**PF3D7_0104100, Putative iron transporter in Plasmodium falciparum**

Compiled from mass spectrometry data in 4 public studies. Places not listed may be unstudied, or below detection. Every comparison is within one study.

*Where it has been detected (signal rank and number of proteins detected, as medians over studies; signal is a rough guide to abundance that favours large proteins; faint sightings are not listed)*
* cultured cells (Plasmodium falciparum with Homo sapiens)  rank 830 of 2500 (1 study)
* gametocytes  rank 2300 of 4300 (1 study)
* cultured cells  rank 2400 of 3800 (2 studies, 2200 to 2600)
* asexual blood stage (Plasmodium falciparum with Homo sapiens)  rank 3900 of 5900 (1 study)